Proteins of Th-MycN neuroblastoma tumours in 129SvJ mice [1-334 of 6350]

Th-MycN mice carry a human MYCN transgene driven by the tyrosine hydroxylase promoter and develop neuroblastoma, a childhood cancer of neural crest–derived neuroblasts. The tumours were excised from mice given either vehicle or IMP-1320, a drug that blocks N-myristoyltransferases. These enzymes attach the fatty acid myristate to the N-terminus of many proteins, which helps anchor them to membranes. Whole tumour lysates were analysed, and both treatment groups are pooled here.

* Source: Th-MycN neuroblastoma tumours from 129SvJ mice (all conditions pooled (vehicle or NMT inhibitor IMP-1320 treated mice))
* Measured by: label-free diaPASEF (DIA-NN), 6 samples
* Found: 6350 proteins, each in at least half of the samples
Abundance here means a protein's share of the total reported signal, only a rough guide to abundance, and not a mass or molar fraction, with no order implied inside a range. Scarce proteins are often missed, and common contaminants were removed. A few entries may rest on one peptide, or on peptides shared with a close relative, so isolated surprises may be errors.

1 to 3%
* Actb (Actin, cytoplasmic 1)
* Alb (Albumin)
* Eef1a1 (Elongation factor 1-alpha 1)
* Hba (Hemoglobin subunit alpha)
* Hbb-b1 (Hemoglobin subunit beta-1)
* Ppia (Peptidyl-prolyl cis-trans isomerase A)
* Rps27a (Ubiquitin-ribosomal protein eS31 fusion protein)

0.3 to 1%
* Aldoa (Fructose-bisphosphate aldolase A)
* Calm1/Calm2/Calm3 (Calmodulin-1)
* Cfl1 (Cofilin-1)
* Ctsd (Cathepsin D)
* Eef2 (Elongation factor 2)
* Eno1 (Alpha-enolase)
* Gapdh (Glyceraldehyde-3-phosphate dehydrogenase)
* H2bc1 (Histone H2B type 1-A)
* H4c1 (Histone H4)
* Hbb-b2 (Hemoglobin subunit beta-2)
* Hnrnpa2b1 (Heterogeneous nuclear ribonucleoproteins A2/B1)
* Hnrnpab (Heterogeneous nuclear ribonucleoprotein A/B)
* Hsp90aa1 (Heat shock protein HSP 90-alpha)
* Hsp90ab1 (Heat shock protein HSP 90-beta)
* Hspa5 (Endoplasmic reticulum chaperone BiP)
* Hspa8 (Heat shock cognate 71 kDa protein)
* Ldha (L-lactate dehydrogenase A chain)
* Mdh2 (Malate dehydrogenase, mitochondrial)
* Nme1 (Nucleoside diphosphate kinase A)
* Pkm (Pyruvate kinase PKM)
* Prdx1 (Peroxiredoxin-1)
* Prdx2 (Peroxiredoxin-2)
* Ptma (Prothymosin alpha)
* Ran (GTP-binding nuclear protein Ran)
* Rpl23a (Large ribosomal subunit protein uL23)
* Rpl7 (Large ribosomal subunit protein uL30)
* Rplp2 (Large ribosomal subunit protein P2)
* Rps25 (Small ribosomal subunit protein eS25)
* Rps8 (Small ribosomal subunit protein eS8)
* Serpina1b (Alpha-1-antitrypsin 1-2)
* Serpina3k (Serine protease inhibitor A3K)
* Stmn1 (Stathmin)
* Tf (Serotransferrin)
* Tmsb10 (Thymosin beta-10)
* Tpm1 (Tropomyosin alpha-1 chain)
* Trap1 (Heat shock protein 75 kDa, mitochondrial)
* Tuba1b (Tubulin alpha-1B chain)
* Tuba4a (Tubulin alpha-4A chain)
* Tubb3 (Tubulin beta-3 chain)
* Tubb5 (Tubulin beta-5 chain)
* Ywhae (14-3-3 protein epsilon)
* Ywhaz (14-3-3 protein zeta/delta)

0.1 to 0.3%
* Acat1 (Acetyl-CoA acetyltransferase, mitochondrial)
* Aco2 (Aconitate hydratase, mitochondrial)
* Actbl2 (Beta-actin-like protein 2)
* Ahcy (Adenosylhomocysteinase)
* Ahsg (Alpha-2-HS-glycoprotein)
* Ak1 (Adenylate kinase isoenzyme 1)
* Akr1b1 (Aldo-keto reductase family 1 member B1)
* Anp32a (Acidic leucine-rich nuclear phosphoprotein 32 family member A)
* Apoa1 (Apolipoprotein A-I)
* Apoa2 (Apolipoprotein A-II)
* Arhgdia (Rho GDP-dissociation inhibitor 1)
* Atp5f1a (ATP synthase F(1) complex subunit alpha, mitochondrial)
* Atp5f1b (ATP synthase F(1) complex catalytic subunit beta, mitochondrial)
* Ca2 (Carbonic anhydrase 2)
* Ca3 (Carbonic anhydrase 3)
* Calr (Calreticulin)
* Caprin1 (Caprin-1)
* Cct3 (T-complex protein 1 subunit gamma)
* Cct7 (T-complex protein 1 subunit eta)
* Cct8 (T-complex protein 1 subunit theta)
* Ces1c (Carboxylesterase 1C)
* Ces1d (Carboxylesterase 1D)
* Cs (Citrate synthase, mitochondrial)
* Cycs (Cytochrome c, somatic)
* Dbi (Acyl-CoA-binding protein)
* Ddx17 (Probable ATP-dependent RNA helicase DDX17)
* Dpysl2 (Dihydropyrimidinase-related protein 2)
* Eef1b (Elongation factor 1-beta)
* Eef1g (Elongation factor 1-gamma)
* Eif5a (Eukaryotic translation initiation factor 5A-1)
* Eno3 (Beta-enolase)
* Fabp4 (Fatty acid-binding protein, adipocyte)
* Fau (Ubiquitin-like FUBI-ribosomal protein eS30 fusion protein)
* Fkbp1a (Peptidyl-prolyl cis-trans isomerase FKBP1A)
* Fkbp4 (Peptidyl-prolyl cis-trans isomerase FKBP4)
* Fscn1 (Fascin)
* Gdi2 (Rab GDP dissociation inhibitor beta)
* Got2 (Aspartate aminotransferase, mitochondrial)
* H2ac4/H2ac6/H2ac7/… (Histone H2A type 1-B)
* H2bc7/H2bc14/H2bc3/… (Histone H2B type 1-F/J/L)
* H3-5/H3c1/H3c2/… (Histone H3.3C)
* Hint1 (Adenosine 5'-monophosphoramidase HINT1)
* Hmgb1 (High mobility group protein B1)
* Hmgb2 (High mobility group protein B2)
* Hnrnpa1 (Heterogeneous nuclear ribonucleoprotein A1)
* Hnrnpa3 (Heterogeneous nuclear ribonucleoprotein A3)
* Hnrnpd (Heterogeneous nuclear ribonucleoprotein D0)
* Hnrnpf (Heterogeneous nuclear ribonucleoprotein F)
* Hnrnph1 (Heterogeneous nuclear ribonucleoprotein H)
* Hnrnpk (Heterogeneous nuclear ribonucleoprotein K)
* Hnrnpu (Heterogeneous nuclear ribonucleoprotein U)
* Hpx (Hemopexin)
* Hsp90b1 (Endoplasmin)
* Hspa9 (Stress-70 protein, mitochondrial)
* Hspd1 (60 kDa heat shock protein, mitochondrial)
* Hspe1 (10 kDa heat shock protein, mitochondrial)
* Mdh1 (Malate dehydrogenase, cytoplasmic)
* Msn (Moesin)
* Mug1 (Murinoglobulin-1)
* Myl1 (Myosin light chain 1/3, skeletal muscle isoform)
* Myl11 (Myosin regulatory light chain 11)
* Naca (Nascent polypeptide-associated complex subunit alpha, muscle-specific form)
* Nap1l1 (Nucleosome assembly protein 1-like 1)
* Nefm (Neurofilament medium polypeptide)
* Nme2 (Nucleoside diphosphate kinase B)
* Nono (Non-POU domain-containing octamer-binding protein)
* Npm1 (Nucleophosmin)
* Pa2g4 (Proliferation-associated protein 2G4)
* Park7 (Parkinson disease protein 7 homolog)
* Pdia3 (Protein disulfide-isomerase A3)
* Pebp1 (Phosphatidylethanolamine-binding protein 1)
* Pfn1 (Profilin-1)
* Pgam1 (Phosphoglycerate mutase 1)
* Pgk1 (Phosphoglycerate kinase 1)
* Prdx6 (Peroxiredoxin-6)
* Prmt1 (Protein arginine N-methyltransferase 1)
* Prmt5 (Protein arginine N-methyltransferase 5)
* Psap (Prosaposin)
* Psma7 (Proteasome subunit alpha type-7)
* Pzp (Pregnancy zone protein)
* Rab15 (Ras-related protein Rab-15)
* Rab1b (Ras-related protein Rab-1B)
* Rack1 (Small ribosomal subunit protein RACK1)
* Rpl11 (Large ribosomal subunit protein uL5)
* Rpl12 (Large ribosomal subunit protein uL11)
* Rpl13 (Large ribosomal subunit protein eL13)
* Rpl13a (Large ribosomal subunit protein uL13)
* Rpl15 (Large ribosomal subunit protein eL15)
* Rpl17 (Large ribosomal subunit protein uL22)
* Rpl18 (Large ribosomal subunit protein eL18)
* Rpl19 (Large ribosomal subunit protein eL19)
* Rpl21 (Large ribosomal subunit protein eL21)
* Rpl22 (Large ribosomal subunit protein eL22)
* Rpl24 (Large ribosomal subunit protein eL24)
* Rpl26 (Large ribosomal subunit protein uL24)
* Rpl27 (Large ribosomal subunit protein eL27)
* Rpl27a (Large ribosomal subunit protein uL15)
* Rpl28 (Large ribosomal subunit protein eL28)
* Rpl3 (Large ribosomal subunit protein uL3)
* Rpl31 (Large ribosomal subunit protein eL31)
* Rpl32 (Large ribosomal subunit protein eL32)
* Rpl34 (Large ribosomal subunit protein eL34)
* Rpl35 (Large ribosomal subunit protein uL29)
* Rpl35a (Large ribosomal subunit protein eL33)
* Rpl36 (Large ribosomal subunit protein eL36)
* Rpl4 (Large ribosomal subunit protein uL4)
* Rpl5 (Large ribosomal subunit protein uL18)
* Rpl6 (Large ribosomal subunit protein eL6)
* Rpl7a (Large ribosomal subunit protein eL8)
* Rpl8 (Large ribosomal subunit protein uL2)
* Rpl9 (Large ribosomal subunit protein uL6)
* Rplp0 (Large ribosomal subunit protein uL10)
* Rplp1 (Large ribosomal subunit protein P1)
* Rps10 (Small ribosomal subunit protein eS10)
* Rps13 (Small ribosomal subunit protein uS15)
* Rps14 (Small ribosomal subunit protein uS11)
* Rps15a (Small ribosomal subunit protein uS8)
* Rps16 (Small ribosomal subunit protein uS9)
* Rps18 (Small ribosomal subunit protein uS13)
* Rps19 (Small ribosomal subunit protein eS19)
* Rps2 (Small ribosomal subunit protein uS5)
* Rps21 (Small ribosomal subunit protein eS21)
* Rps23 (Small ribosomal subunit protein uS12)
* Rps24 (Small ribosomal subunit protein eS24)
* Rps28 (Small ribosomal subunit protein eS28)
* Rps3 (Small ribosomal subunit protein uS3)
* Rps3a (Small ribosomal subunit protein eS1)
* Rps4x (Small ribosomal subunit protein eS4)
* Rps6 (Small ribosomal subunit protein eS6)
* Rps7 (Small ribosomal subunit protein eS7)
* Rps9 (Small ribosomal subunit protein uS4)
* Rpsa (Small ribosomal subunit protein uS2)
* Serpina1a/Serpina1c (Alpha-1-antitrypsin 1-1)
* Set (Protein SET)
* Sfpq (Splicing factor, proline- and glutamine-rich)
* Srm (Spermidine synthase)
* Stip1 (Stress-induced-phosphoprotein 1)
* Sumo2 (Small ubiquitin-related modifier 2)
* Syncrip (Heterogeneous nuclear ribonucleoprotein Q)
* Tagln2 (Transgelin-2)
* Tkt (Transketolase)
* Tpi1 (Triosephosphate isomerase)
* Tuba1a (Tubulin alpha-1A chain)
* Tubb2a (Tubulin beta-2A chain)
* Tubb2b (Tubulin beta-2B chain)
* Tubb4a (Tubulin beta-4A chain)
* Txn (Thioredoxin)
* Uchl1 (Ubiquitin carboxyl-terminal hydrolase isozyme L1)
* Vcp (Transitional endoplasmic reticulum ATPase)
* Vim (Vimentin)
* Ybx1 (Y-box-binding protein 1)
* Ywhag (14-3-3 protein gamma)

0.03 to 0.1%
* Acot7 (Cytosolic acyl coenzyme A thioester hydrolase)
* Acp1 (Low molecular weight phosphotyrosine protein phosphatase)
* Actn4 (Alpha-actinin-4)
* Actr2 (Actin-related protein 2)
* Akr1a1 (Aldo-keto reductase family 1 member A1)
* Anp32b (Acidic leucine-rich nuclear phosphoprotein 32 family member B)
* Apex1 (DNA repair nuclease/redox regulator APEX1)
* Arf1 (ADP-ribosylation factor 1)
* Arf5 (ADP-ribosylation factor 5)
* Arpc4 (Actin-related protein 2/3 complex subunit 4)
* Atic (Bifunctional purine biosynthesis protein ATIC)
* Basp1 (Brain acid soluble protein 1)
* Blmh (Bleomycin hydrolase)
* Blvrb (Flavin reductase (NADPH))
* C1qbp (Complement component 1 Q subcomponent-binding protein, mitochondrial)
* C3 (Complement C3)
* Ca1 (Carbonic anhydrase 1)
* Cbx3 (Chromobox protein homolog 3)
* Cct2 (T-complex protein 1 subunit beta)
* Cct4 (T-complex protein 1 subunit delta)
* Cct5 (T-complex protein 1 subunit epsilon)
* Cct6a (T-complex protein 1 subunit zeta)
* Cltc (Clathrin heavy chain 1)
* Cpn2 (Carboxypeptidase N subunit 2)
* Ctsb (Cathepsin B)
* Ddc (Aromatic-L-amino-acid decarboxylase)
* Ddx39b (Spliceosome RNA helicase Ddx39b)
* Dlst (Dihydrolipoyllysine-residue succinyltransferase component of 2-oxoglutarate dehydrogenase complex, mitochondrial)
* Dstn (Destrin)
* Dut (Deoxyuridine 5'-triphosphate nucleotidohydrolase)
* Eef1d (Elongation factor 1-delta)
* Eif1 (Eukaryotic translation initiation factor 1)
* Eif4a1 (Eukaryotic initiation factor 4A-I)
* Elob (Elongin-B)
* Erh (Enhancer of rudimentary homolog)
* Erp29 (Endoplasmic reticulum resident protein 29)
* Ewsr1 (RNA-binding protein EWS)
* Fasn (Fatty acid synthase)
* Fh (Fumarate hydratase, mitochondrial)
* Fkbp2 (Peptidyl-prolyl cis-trans isomerase FKBP2)
* Fkbp3 (Peptidyl-prolyl cis-trans isomerase FKBP3)
* Fubp1 (Far upstream element-binding protein 1)
* Fus (RNA-binding protein FUS)
* Gars1 (Glycine--tRNA ligase)
* Gdap1 (Ganglioside-induced differentiation-associated protein 1)
* Got1 (Aspartate aminotransferase, cytoplasmic)
* Gpi (Glucose-6-phosphate isomerase)
* Gpx1 (Glutathione peroxidase 1)
* Gstp1 (Glutathione S-transferase P 1)
* H1-4 (Histone H1.4)
* Hmgb3 (High mobility group protein B3)
* Hnrnpc (Heterogeneous nuclear ribonucleoproteins C1/C2)
* Hnrnpl (Heterogeneous nuclear ribonucleoprotein L)
* Hspa4 (Heat shock 70 kDa protein 4)
* Hsph1 (Heat shock protein 105 kDa)
* Idh1 (Isocitrate dehydrogenase [NADP] cytoplasmic)
* Impdh2 (Inosine-5'-monophosphate dehydrogenase 2)
* Jpt1 (Jupiter microtubule associated homolog 1)
* Khsrp (Far upstream element-binding protein 2)
* Lcp1 (Plastin-2)
* Lgals1 (Galectin-1)
* Lyz2 (Lysozyme C-2)
* Map4 (Microtubule-associated protein 4)
* Marcks (Myristoylated alanine-rich C-kinase substrate)
* Marcksl1 (MARCKS-related protein)
* Mat2a (S-adenosylmethionine synthase isoform type-2)
* Mb (Myoglobin)
* Mtpn (Myotrophin)
* Myef2 (Myelin expression factor 2)
* Myl6 (Myosin light polypeptide 6)
* Nap1l4 (Nucleosome assembly protein 1-like 4)
* Nasp (Nuclear autoantigenic sperm protein)
* Ncl (Nucleolin)
* P4hb (Protein disulfide-isomerase)
* Pabpc1 (Polyadenylate-binding protein 1)
* Pafah1b2 (Platelet-activating factor acetylhydrolase IB subunit alpha2)
* Pcna (Proliferating cell nuclear antigen)
* Pdxp (Chronophin)
* Pgam2 (Phosphoglycerate mutase 2)
* Pgd (6-phosphogluconate dehydrogenase, decarboxylating)
* Ppa1 (Inorganic pyrophosphatase)
* Ppib (Peptidyl-prolyl cis-trans isomerase B)
* Ppid (Peptidyl-prolyl cis-trans isomerase D)
* Prdx3 (Thioredoxin-dependent peroxide reductase, mitochondrial)
* Prdx5 (Peroxiredoxin-5, mitochondrial)
* Psma1 (Proteasome subunit alpha type-1)
* Psma3 (Proteasome subunit alpha type-3)
* Psma4 (Proteasome subunit alpha type-4)
* Psma5 (Proteasome subunit alpha type-5)
* Psma6 (Proteasome subunit alpha type-6)
* Psmb1 (Proteasome subunit beta type-1)
* Psmb2 (Proteasome subunit beta type-2)
* Psmb3 (Proteasome subunit beta type-3)
* Psmb4 (Proteasome subunit beta type-4)
* Psmb6 (Proteasome subunit beta type-6)
* Ptms (Parathymosin)
* Pvalb (Parvalbumin alpha)
* Pygm (Glycogen phosphorylase, muscle form)
* Rac1 (Ras-related C3 botulinum toxin substrate 1)
* Rbbp7 (Histone-binding protein RBBP7)
* Rbm3 (RNA-binding protein 3)
* Rbmxl1 (RNA binding motif protein, X-linked-like-1)
* Rpl10 (Large ribosomal subunit protein uL16)
* Rpl10a (Large ribosomal subunit protein uL1)
* Rpl14 (Large ribosomal subunit protein eL14)
* Rpl23 (Large ribosomal subunit protein uL14)
* Rpl37a (Large ribosomal subunit protein eL43)
* Rps11 (Small ribosomal subunit protein uS17)
* Rps12 (Small ribosomal subunit protein eS12)
* Rps17 (Small ribosomal subunit protein eS17)
* Rps20 (Small ribosomal subunit protein uS10)
* Rps27 (Small ribosomal subunit protein eS27)
* Sarnp (SAP domain-containing ribonucleoprotein)
* Sars1 (Serine--tRNA ligase, cytoplasmic)
* Serbp1 (SERPINE1 mRNA-binding protein 1)
* Snrpe (Small nuclear ribonucleoprotein E)
* Sod1 (Superoxide dismutase [Cu-Zn])
* Sod2 (Superoxide dismutase [Mn], mitochondrial)
* Srsf7 (Serine/arginine-rich splicing factor 7)
* St13 (Hsc70-interacting protein)
* Tcp1 (T-complex protein 1 subunit alpha)
* Tnnc2 (Troponin C, skeletal muscle)
* Tpm2 (Tropomyosin beta chain)
* Tpm3 (Tropomyosin alpha-3 chain)
* Tpm4 (Tropomyosin alpha-4 chain)
* Tpt1 (Translationally-controlled tumor protein)
* Trim28 (Transcription intermediary factor 1-beta)
* Tubb4b (Tubulin beta-4B chain)
* Tubb6 (Tubulin beta-6 chain)
* Uba1 (Ubiquitin-like modifier-activating enzyme 1)
* Ywhab (14-3-3 protein beta/alpha)
* Ywhah (14-3-3 protein eta)
* Ywhaq (14-3-3 protein theta)

Cytoskeletal proteins such as neuronal tubulin beta-3 (Tubb3), stathmin and thymosin beta-10 rank highly, consistent with a neuroblast-derived tumour, alongside abundant glycolytic enzymes such as Ldha, Pkm and Eno1. Haemoglobin, albumin, serotransferrin and alpha-1-antitrypsin are also prominent, with haemoglobin alpha the most abundant protein of all, because the tumour tissue holds blood and plasma. Values are each protein's share of the total measured intensity, not absolute amounts.